Fam107b (Protein FAM107B) in Mus musculus

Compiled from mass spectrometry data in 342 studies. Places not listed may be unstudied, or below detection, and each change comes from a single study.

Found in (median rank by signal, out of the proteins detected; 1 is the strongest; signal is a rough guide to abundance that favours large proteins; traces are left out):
  hematopoietic progenitor cells — #430 of 6600 (1 study)
  activated splenocytes — #400 of 5000 (1 study)
  RIL-175 cells — #250 of 1900 (1 study)
  Hoxb8 progenitor cells — #420 of 4800 (1 study)
  blood progenitor cells — #630 of 8300 (1 study)
  bone marrow neutrophils — #460 of 4000 (3 studies, 350 to 2300)
  bone marrow monocytes — #470 of 4100 (1 study)
  mast cells — #640 of 6600 (1 study)
  Hoxb8-derived neutrophils — #500 of 3900 (1 study)
  CD8+ T cells — #710 of 6500 (14 studies, middle half 500 to 1200)
  femur — #700 of 6200 (1 study)
  bone marrow inflammatory monocytes — #720 of 6700 (1 study)
  bone marrow pro/pre-B cells — #590 of 4200 (1 study)
  pancreatic cancer organoids — #670 of 5100 (1 study)
  CD4+ T cells — #770 of 6100 (9 studies, middle half 620 to 1200)
  pelvis — #780 of 6100 (1 study)
  spleen T cells — #590 of 3300 (1 study)
  pre-B cells — #560 of 3000 (2 studies, 330 to 790)
  forearm bone — #840 of 6400 (1 study)
  spleen B cells — #830 of 5900 (2 studies, 610 to 1000)
  pancreatic cancer cells — #930 of 7100 (1 study)
  leukemia stem cells — #870 of 6100 (2 studies, 280 to 1500)
  AML cells — #850 of 5600 (1 study)
  kidney abscess (Mus musculus with Staphylococcus aureus) — #520 of 2100 (1 study)
  activated T cells — #540 of 2300 (1 study)
  cytotoxic T cells — #930 of 6600 (5 studies, 340 to 1200)
  round spermatids — #920 of 6100 (2 studies, 590 to 1300)
  thymus — #1100 of 7800 (3 studies, 760 to 1300)
  lung adenocarcinoma cells — #920 of 5500 (1 study)
  blood basophils — #750 of 3700 (1 study)
  hematopoietic stem cells — #500 of 1500 (3 studies, 490 to 1400)
  Th17 cells — #880 of 4600 (2 studies, 850 to 900)
  lung neutrophils — #890 of 4000 (2 studies, 430 to 1400)
  Hoxb8-FL cells — #720 of 2600 (1 study)
  small cell lung cancer cells — #1100 of 5700 (1 study)
  synovial fluid — #650 of 2000 (1 study)
  natural killer cells — #1000 of 4600 (1 study)
  Th2 cells — #1300 of 7200 (2 studies, 810 to 1800)
  T cells — #1100 of 5100 (4 studies, 470 to 2200)
  monocytic MDSCs — #680 of 1900 (1 study)
  kidney cortex — #660 of 1800 (1 study)
  blood myeloid cells — #1200 of 6000 (1 study)
  renal proximal tubule cells — #730 of 2000 (1 study)
  mammary xenograft tumor (Homo sapiens with Mus musculus) — #1500 of 8100 (1 study)
  bone marrow — #1100 of 4400 (4 studies, 650 to 2700)
  preMegE bone marrow progenitors — #1100 of 4200 (1 study)
  late 1-cell embryo — #1300 of 5200 (2 studies, 1200 to 1400)
  lens fiber cells — #860 of 2300 (1 study)
  marginal zone B cells — #1300 of 4900 (1 study)
  splenic marginal zone B cells — #1300 of 4900 (1 study)
  peritoneal exudate cells — #1300 of 4700 (1 study)
  calvaria — #1200 of 4600 (1 study)
  splenic CD4+ T cells — #760 of 1700 (1 study)
  full-grown oocytes — #1100 of 3200 (2 studies, 850 to 1300)
  late 2-cell embryo — #1400 of 5200 (2 studies, 1300 to 1400)
  spleen — #1600 of 6800 (10 studies, middle half 1100 to 2100)
  LSK hematopoietic stem and progenitor cells — #750 of 1500 (1 study)
  Hepa 1-6 cells — #1500 of 6100 (2 studies, 860 to 2200)
  activated B cells — #1800 of 7800 (2 studies, 1200 to 2300)
  MII oocytes — #1500 of 5200 (3 studies, 1100 to 1800)
  mini-oocytes — #1600 of 6000 (1 study)
  Hoxb8-derived macrophages — #1500 of 5100 (2 studies)
  abscess interface (Mus musculus with Staphylococcus aureus) — #980 of 2200 (1 study)
  lymph node T cells — #1800 of 7000 (1 study)
  1-cell embryo — #1100 of 2500 (1 study)
  BV-2 cells — #1700 of 6100 (4 studies, 980 to 2500)
  lineage-negative bone marrow cells — #1400 of 4000 (1 study)
  peritoneal mast cells — #1500 of 4700 (1 study)
  sublingual gland — #1400 of 3900 (1 study)
  γδT17 cells — #1800 of 6100 (1 study)
  4-cell embryo — #1400 of 3600 (2 studies)
  splenic red pulp macrophages — #1900 of 6400 (1 study)
  oocytes and preimplantation embryos — #1200 of 2600 (1 study)
  macrophages — #1800 of 5500 (2 studies, 1400 to 2200)
  MPC3 cells — #1200 of 2500 (1 study)
  cerebellum — #1500 of 3600 (9 studies, middle half 730 to 1800)
  alveolar macrophages — #1600 of 4000 (1 study)
  B cells — #2000 of 6000 (3 studies, 540 to 3900)
  cultured microglia — #2100 of 7000 (1 study)
  cardiac endothelial cells — #1200 of 2100 (1 study)
  oocytes — #1400 of 2800 (4 studies, 880 to 2200)
  Ba/F3 cells — #1800 of 4900 (3 studies, 1000 to 2200)
  Pfa1 cells — #1700 of 4100 (1 study)
  retina — #1800 of 4800 (3 studies, 1200 to 3300)
  preCFU-E bone marrow progenitors — #1800 of 4400 (1 study)
  primary hepatocytes — #1900 of 4900 (2 studies, 1300 to 2500)
  embryonic fibroblasts — #2200 of 6400 (19 studies, middle half 1800 to 2800)
  MEF cells — #2000 of 5100 (1 study)
  liver-recruited macrophages — #1900 of 4600 (1 study)
  liver sinusoidal endothelial cells — #2300 of 6500 (1 study)
  Paneth cells (Mus musculus with Salmonella enterica) — #2000 of 4600 (1 study)
  hepatoma cells — #2700 of 8600 (1 study)
  Purkinje cells — #1500 of 2600 (1 study)
  morula — #1900 of 4300 (2 studies, 1800 to 2000)
  mammary tumor cells — #1600 of 2700 (1 study)
  iKras PDAC cells — #2100 of 5100 (1 study)
  embryonic cerebral cortex — #2400 of 6200 (2 studies, 1900 to 2900)
  glomerulus — #2400 of 6200 (4 studies, 1400 to 4200)
  colon — #2600 of 7500 (5 studies, 1500 to 3200)
  testis — #2100 of 4800 (6 studies, 1500 to 2900)
  lung fibroblasts — #2600 of 7100 (1 study)
  preosteoclasts — #2400 of 5600 (1 study)
  heart — #2600 of 6500 (3 studies, 2600 to 4100)
  large intestine — #2700 of 7300 (1 study)
  Paneth cells — #2200 of 4600 (1 study)
  hepatocytes — #2600 of 5800 (4 studies, 900 to 4300)
  lung tumor — #2300 of 4400 (1 study)
  intestine — #3000 of 7600 (3 studies, 2800 to 5100)
  AML12 cells — #2200 of 4100 (3 studies, 1300 to 3000)
  proximal colon — #2700 of 5900 (1 study)
  lens — #1900 of 3100 (2 studies, 1800 to 2000)
  immortalized bone marrow-derived macrophages — #2300 of 4400 (1 study)
  kidney tubules — #2800 of 6100 (2 studies, 2500 to 3100)
  submandibular gland — #2200 of 3900 (1 study)
  BMA3.1A7 cells — #2700 of 5500 (1 study)
  fibroblasts — #2500 of 4800 (1 study)
  cecum — #2400 of 4200 (1 study)
  brain endothelial cells — #2700 of 5500 (3 studies, 2100 to 4700)
  kidney glomerulus — #3400 of 8800 (1 study)
  bone marrow-derived macrophages — #2900 of 6400 (4 studies, 1200 to 3400)
  neocortex — #2700 of 5100 (1 study)
  embryo — #2800 of 5400 (2 studies, 1600 to 3900)
  peritoneal macrophages — #3100 of 6800 (1 study)
  colon epithelial cells — #2900 of 5800 (4 studies, 890 to 5100)
  kidney — #3100 of 6600 (13 studies, middle half 2000 to 3400)
  lung — #3000 of 6300 (13 studies, middle half 2500 to 3500)
  GT1-7 cells — #2300 of 3700 (1 study)
  microglia — #3100 of 6300 (5 studies, 2200 to 4800)
  liver — #2900 of 5700 (40 studies, middle half 2100 to 3500)
  somites — #3400 of 7500 (1 study)
  blastocyst — #2600 of 4400 (3 studies, 1900 to 3200)
  cortical neurons — #3200 of 6500 (4 studies, 1200 to 3900)
  NIH-3T3 cells — #3200 of 6800 (3 studies, 2900 to 4200)
  epididymal white adipose tissue — #3100 of 6100 (2 studies, 2200 to 4000)
  neural retina — #2900 of 5300 (1 study)
  distal colon — #3100 of 6000 (1 study)
  podocytes — #3400 of 7400 (1 study)
  KPK cells — #2400 of 3700 (1 study)
  skeletal muscle — #3500 of 7500 (2 studies, 3300 to 3800)
  brain — #3300 of 6600 (15 studies, middle half 2600 to 4400)
  embryonic stem cells — #3000 of 5100 (4 studies, 1500 to 5000)
  T-cell blasts — #2700 of 4100 (1 study)
  colon (Mus musculus with Citrobacter rodentium) — #2900 of 4700 (1 study)
  calvarial osteoblasts — #3000 of 4800 (1 study)
  spermatocytes — #3600 of 7000 (1 study)
  cerebral cortex — #3700 of 7000 (1 study)
  CLU177 cells — #2800 of 4100 (1 study)
  LLC cells — #3200 of 5500 (1 study)
  kidney medullary cells — #2800 of 4200 (1 study)
  spinal cord macrophages — #4000 of 8400 (1 study)
  spermatogonia — #3400 of 5900 (2 studies, 2900 to 3900)
  MutuDC cells — #3600 of 6400 (1 study)
  intestinal organoids — #3300 of 5300 (2 studies, 2400 to 4100)
  cortex — #3700 of 6700 (1 study)
  anterior presomitic mesoderm — #3900 of 7500 (1 study)
  spinal cord neural stem cells — #3300 of 5400 (1 study)
  spinal cord stem cell cultures — #4000 of 7700 (1 study)
  brown adipose tissue — #3600 of 6300 (2 studies, 2000 to 5300)
  stomach — #4000 of 7700 (3 studies, 3900 to 4900)
  small intestine — #3300 of 5200 (1 study)
  posterior presomitic mesoderm — #4000 of 7400 (1 study)
  LM3 cells — #3500 of 5800 (1 study)
  forebrain — #4100 of 7600 (1 study)
  IMG microglial cells — #4100 of 7700 (2 studies, 3300 to 4900)
  glomeruli — #4700 of 9700 (1 study)
  mIMCD3 cells — #3600 of 5500 (1 study)
  neuroblastoma tumor — #4400 of 8200 (2 studies, 2300 to 6600)
  embryo head — #4300 of 7400 (1 study)
  spinal cord — #4200 of 6900 (1 study)
  gastruloids — #3800 of 5500 (1 study)
  ileum — #4000 of 6100 (1 study)
  ovary — #4600 of 7900 (1 study)
  head — #4000 of 5800 (1 study)
  gonadal white adipocytes — #4600 of 7600 (1 study)
  ML-1 cells — #4700 of 7000 (1 study)
  pluripotent stem cells — #4700 of 7000 (1 study)
  visceral adipose tissue — #5400 of 8700 (1 study)
  pancreas — #5200 of 7900 (1 study)

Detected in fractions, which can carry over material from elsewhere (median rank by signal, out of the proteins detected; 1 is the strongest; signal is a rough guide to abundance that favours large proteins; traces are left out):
  cytotoxic T cells, culture medium — #140 of 1000 (1 study)
  bone marrow neutrophils, neutrophil extracellular traps — #470 of 4600 (1 study)
  bone marrow, cytoplasm — #600 of 7300 (1 study)
  iKras PDAC cells, OOPS organic phase — #450 of 2600 (1 study)
  bone marrow neutrophils, neutrophil extracellular traps (Mus musculus with SFTS virus) — #690 of 4200 (1 study)
  mesothelial cells, cytosol — #1200 of 4200 (1 study)
  bone marrow, membranes — #1700 of 8500 (1 study)

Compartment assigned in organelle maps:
  actin-binding proteins — cortical neurons

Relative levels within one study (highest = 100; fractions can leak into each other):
  thymus 100, spleen 87, lung 6
  MII oocytes 100, late 1-cell embryo 88, late 2-cell embryo 78, 4-cell embryo 77, down to blastocyst 26
  kidney 100, large intestine 68, bone marrow 63, small intestine 52, down to gonadal adipose tissue 31
  fractions of neural stem cells: cytosol 100, whole 31, nucleus 10
  fractions of 4T1 cells: motile vesicles 100, large extracellular vesicles 54, blebbisomes 50, small extracellular vesicles 48, down to 2800 g pellet 35

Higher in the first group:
  50 uM H2O2 for 6 h vs untreated, in mouse 661W photoreceptor-derived cells: 1.3x (n=3)
  Myc knockout vs control, in splenic follicular B cells from mice, sorted and activated in culture with anti-IgM and IL-4 for 24 h: 1.7x (n=3)
  T-cadherin siRNA vs control siRNA, in C2C12 mouse myotubes: 1.5x (n=4)
  Ant2 knockout vs wild type, in CD8 T cells from spleen of mice: 1.5x (n=5)
  DSS colitis day 80 vs healthy, in decellularized extracellular matrix of colon from mice: 3.7x (n=5)
  6 h of epiblast-like cell induction vs untreated, in mouse embryonic stem cells (E14TG2a) differentiated towards epiblast-like cells: 2.1x (n=4)
  postnatal day 30 vs postnatal day 1, wild type, in whole lenses of postnatal day 30 C57BL/6J mice vs whole lenses of postnatal day 1 C57BL/6J mice: 1.5x (n=3)
  cold (5 °C) vs thermoneutral (30 °C), 3 weeks, in liver of male C57BL/6J mice: 1.8x (n=8)
  fast food-mimicking diet vs low-fat diet, both at 22 °C for 24 weeks, in liver of adult male mice: 1.7x (n=6)
  high-fat diet vs normal chow diet, in liver of mice: 1.7x (n=8)
  LPS plus insulin vs saline control, in lung of adult male C57BL/6 mice: quantified only in LPS + insulin (n=3)
  monocytic MDSC vs TAM, in purified monocytic myeloid-derived suppressor cells differentiated ex vivo from bone marrow of C57BL/6 mice vs ex vivo differentiated bone marrow-derived myeloid cells of C57BL/6 mice cultured in B16F0-MCSF conditioned medium: 11x (n=3)
  postnatal day 15 vs day 10, in oocytes isolated from mouse ovaries: 1.9x (n=6)
  cerulein-induced acute pancreatitis vs sham, in pancreas of mice: 5.9x (n=6)
  Pkp2 conditional knockout vs control, in right ventricle of mice: 1.4x (n=5)
  14-week-old vs 4-week-old females, in sciatic nerve of C57BL/6J mice: 2.4x (n=3)
  spared nerve injury vs sham surgery, 7 days after, in sciatic nerve of 4-week-old male mice: 1.6x (n=6)
  early diplotene vs late pachytene spermatocytes, in sorted male germ cells from mouse testis: 1.7x (n=3)
  4 weeks vs 1 week of age, in spleen of C57BL/6J mice: 1.7x (n=10)

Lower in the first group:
  8-cell embryo vs 4-cell embryo, in mouse oocytes and preimplantation embryos: 1.7x (n=3)
  LPS + IL-4 stimulation vs naive, in primary B cells from mouse lymph nodes, activated in culture: 2.1x (n=3)
  activated vs naive, in primary B cells from mouse lymph nodes: 2.8x (n=3)
  LPS and IL-4 (24 h) vs naive, in CD19+ B cells sorted from lymph nodes of adult C57BL/6 mice: 1.7x (n=3)
  TLR9 ligand added vs none, in wild-type B cells stimulated with anti-IgM and anti-CD40, in splenic CD23+ B cells from mice, purified and stimulated in vitro: 1.3x (n=4)
  anti-CD40 + IL-4 (40 h) vs naive, in B cells purified from lymph nodes of adult C57BL/6 mice: 3.3x (n=3)
  anti-IgM (40 h) vs naive, in B cells purified from lymph nodes of adult C57BL/6 mice: 2x (n=3)
  anti-IgM + anti-CD40 (40 h) vs naive, in B cells purified from lymph nodes of adult C57BL/6 mice: 2.1x (n=3)
  anti-IgM + anti-CD40 + IL-4 (40 h) vs naive, in B cells purified from lymph nodes of adult C57BL/6 mice: 4.1x (n=3)
  anti-IgM + IL-4 (40 h) vs naive, in B cells purified from lymph nodes of adult C57BL/6 mice: 4.4x (n=3)
  blastocyst vs full-grown oocyte, in blastocysts from C57BL/6J female x PWK/PhJ male mice, cultured in vitro from 8-cell embryos vs full-grown oocytes of C57BL/6J female mice: 2.9x (n=2)
  Compound 27 Elovl1 inhibitor (5 days) vs vehicle, in cytoplasmic fraction of bone marrow cells from INR leukemic mice co-cultured with bone marrow endothelial cells: 1.7x (n=3)
  leukemia with homozygous mutant IL7R vs control pro/pre-B cells, in sorted CD45-intermediate B220-intermediate IgM-negative pro- and pre-B cell precursors from bone marrow of mice: 1.8x (n=3)
  FOXK1 overexpression vs empty vector, both activated with CD3/CD28 for 48 h, in primary CD4+ T cells from mice transduced with a Foxk1 vector vs primary CD4+ T cells from mice transduced with an empty vector: 1.5x (n=4)
  CD3/CD28 activation for 24 h vs non-stimulated, empty vector, in primary CD4+ T cells from mice transduced with an empty vector: 2.1x (n=4)
  CD3/CD28 activation for 48 h vs non-stimulated, empty vector, in primary CD4+ T cells from mice transduced with an empty vector: 1.6x (n=4)
  insulin glargine vs vehicle, in Atm knockout, in cerebellum of adult mice: 1.6x (n=3)
  48 h of epiblast-like cell induction vs untreated, in mouse embryonic stem cells (E14TG2a) differentiated towards epiblast-like cells: 2x (n=4)
  epiblast-like stem cells (72 h) vs 2iL ground state, in mouse E14Tg2a embryonic stem cells: quantified only in 2iL ground state (n=3)
  2iL to serum/LIF for 3 days vs 2iL, in mouse E14Tg2a embryonic stem cells: quantified only in 2iL ground state (n=3)
  2iL to serum/LIF for 7 days vs 2iL, in mouse E14Tg2a embryonic stem cells: quantified only in 2iL ground state (n=3)
  48 h vs 0 h, in mouse embryonic stem cell-derived gastruloids: 2.9x (n=3)
  72 h vs 0 h, in mouse embryonic stem cell-derived gastruloids: 2.1x (n=3)
  GLP-1RA vs vehicle, in hypothalamus of male diet-induced obese C57BL/6J mice: 1.7x (n=5)
  LPS (24 h) vs untreated, in wild type cells, in immortalized adult-derived mouse microglial (IMG) cells: 2x (n=3)
  LPS (24 h) vs untreated, in Kdm5b knockout cells, in immortalized adult-derived mouse microglial (IMG) cells: 2x (n=3)
  LPS (12 h) vs untreated, in immortalised bone marrow-derived macrophages (iBMDM) from mice, control sgRNA: 1.6x (n=4)
  extracellular Kdo2-lipid A (1 ng/mL, 24 h) vs untreated, in immortalized bone-marrow-derived macrophages from mice: 1.9x (n=3)
  Pam3CSK4 priming then transfected lipid IVa vs untreated, in immortalized bone-marrow-derived macrophages from mice: 2.8x (n=3)
  differentiated enterocyte-like state (Wnt inhibition with IWP-2) vs crypt-like state (Wnt stimulation with CHIR99021), in mini-gut organoids grown from mouse Lgr5+ intestinal stem cells in Matrigel: 3.1x (n=3)
  differentiated (Wnt inhibition, IWP-2) vs crypt-like (Wnt stimulation, CHIR99021), in mini-gut organoids grown in Matrigel from mouse Lgr5+ intestinal stem cells: 3.1x (n=3)
  Mycobacterium tuberculosis infection (MOI 5, 24 h) vs uninfected, in J774.2 mouse macrophage cells: 2x (n=3)
  ischemia-reperfusion injury vs sham, both on methionine-deprived diet, in kidney of male mice: 2.3x (n=3)
  Suox knockout vs wild type, in liver of mice: 2x (n=5)
  liver-specific Lonp1 knockout vs wild type, in liver of mice: 1.8x (n=3)
  C26 tumour-bearing cachexia vs PBS control, both vehicle-treated, in liver of adult male CD2F1 mice: 1.5x (n=4)
  Lrrc58 knockdown vs scramble shRNA, in liver of adult male C57BL/6J mice: 1.3x (n=7)
  IL-4 and IL-33 vs untreated, in cultured primary mouse mast cells: 1.9x (n=4)
  IgE, IL-4 and IL-33 vs untreated, in cultured primary mouse mast cells: 1.7x (n=4)
  APP NL-G-F knock-in vs wild type, 12 months old, in CD11b-positive microglia isolated from cerebrum of mice: 2.4x (n=3)
  8F mini-oocytes (day 21) vs in vivo fully grown oocytes, in oocyte-like cells (mini-oocytes) induced in culture from mouse embryonic stem cells vs fully grown oocytes collected from ovaries of mice: 1.7x (n=3)
  24 h activation with anti-CD3/CD28 vs resting, young mice, in naive CD4+ T cells purified from spleens of mice: 1.6x (n=3)
  Ube2h conditional knockout (Vav1-Cre) vs wild type, in sorted blood reticulocytes of mice: 1.7x (n=3)
  Maea conditional knockout (Vav1-Cre) vs wild type, in sorted blood reticulocytes of mice: 1.6x (n=2)
  round spermatids vs late diplotene spermatocytes, in sorted male germ cells from mouse testis: 1.6x (n=3)
  human aromatase overexpression (AROM+) vs wild type, in testis of 11-month-old male mice: 2x (n=3)
  Mov10l1 conditional knockout vs littermate control, in testes of adult mice: 1.9x (n=5)

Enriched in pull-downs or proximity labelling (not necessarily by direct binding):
  HDAC1-FLAG pull-down vs control pull-down, in anti-FLAG pull-downs from mouse embryonic fibroblasts: quantified only in HDAC1-FLAG (n=4)

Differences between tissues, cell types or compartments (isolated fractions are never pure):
  MoVes vs small EVs, in extracellular vesicles from mouse 4T1 breast cancer cells: 2.2x higher (n=3)
  MoVes vs large EVs, in extracellular vesicles from mouse 4T1 breast cancer cells: 1.6x higher (n=3)
  distal vs proximal colon epithelium, in Mus musculus: 1.6x lower (n=4)
  kidney vs brain, in Mus musculus: 1.5x higher (n=2)
  Lgr5-high cells vs Lgr5-low cells, in Mus musculus: 1.9x higher (n=12)
  nucleus vs cytosol, in mouse neural stem cells: 9.6x lower (n=4)
  pDC vs cDC1, in Mus musculus: 2.2x higher (n=4)
  preCFU-E vs preMegE, both wild type, in Mus musculus: 2.2x lower (n=3)
  TIS vs parental cell lysate, in Mus musculus T-cell blasts: 9.1x higher (n=3)
  exosomes vs parental cell lysate, in Mus musculus T-cell blasts: 4.3x higher (n=3)
  TIS vs parental cell lysate, in Mus musculus T-cell blasts: 6.2x higher (n=3)